LOC106613692, Scaffold attachment factor B2-like isoform X1 in Salmo salar

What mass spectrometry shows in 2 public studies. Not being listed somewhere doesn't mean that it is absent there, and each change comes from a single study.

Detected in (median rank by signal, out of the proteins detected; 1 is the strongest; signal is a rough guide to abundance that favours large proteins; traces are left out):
- cerebellum	rank 540 of 9300 (1 study)
- pituitary gland	rank 660 of 9400 (1 study)
- telencephalon	rank 1300 of 9700 (1 study)
- optic tectum	rank 1400 of 9400 (1 study)
- skin mucus	rank 580 of 860 (1 study)
- medulla oblongata	rank 2400 of 9100 (1 study)